== AP2A2 (AP-2 complex subunit alpha), Felis catus ==

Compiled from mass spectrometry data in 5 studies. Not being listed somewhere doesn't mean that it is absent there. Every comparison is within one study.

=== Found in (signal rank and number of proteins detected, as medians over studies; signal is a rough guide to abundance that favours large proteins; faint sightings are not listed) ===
renal cortex; #450 of 2600 (1 study)
brain; #340 of 1300 (1 study)
renal medulla; #450 of 2400 (1 study)
oocytes; #1100 of 3200 (1 study)
connective tissue; #910 of 1800 (1 study)

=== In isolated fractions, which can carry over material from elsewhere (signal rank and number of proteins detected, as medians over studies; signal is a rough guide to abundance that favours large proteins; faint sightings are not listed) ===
kidney, amyloid fibril extract; #70 of 390 (1 study)